**Schizosaccharomyces pombe scd2 – Protein scd2/ral3**

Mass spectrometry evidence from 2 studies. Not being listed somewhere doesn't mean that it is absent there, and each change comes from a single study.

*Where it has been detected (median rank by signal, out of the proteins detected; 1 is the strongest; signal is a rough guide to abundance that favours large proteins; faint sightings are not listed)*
cultured cells | #2300 of 3600 (1 study)

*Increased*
Schizosaccharomyces pombe whole-cell lysates | phosphate-free medium for 12 h vs before starvation | 1.6-fold
Schizosaccharomyces pombe whole-cell lysates | phosphate-free medium for 24 h vs before starvation | 1.6-fold